## troponin I, slow skeletal muscle isoform X1 (XP_020919722.1), Sus scrofa

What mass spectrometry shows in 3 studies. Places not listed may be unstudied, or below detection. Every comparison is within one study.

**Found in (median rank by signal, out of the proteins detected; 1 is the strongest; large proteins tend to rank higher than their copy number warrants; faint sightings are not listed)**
heart — #88 of 1700 (1 study)
skeletal muscle — #110 of 1800 (2 studies, 99 to 120)
triceps brachii muscle — #120 of 950 (1 study)
skeletal muscle (thigh) — #170 of 1700 (1 study)
biceps femoris muscle — #130 of 910 (1 study)
skeletal muscle (upper arm) — #210 of 1600 (1 study)

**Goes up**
differentiated vs proliferating, DMD, in satellite cells isolated from skeletal muscle of 3-day-old pigs and expanded in culture: 14-fold (n=4)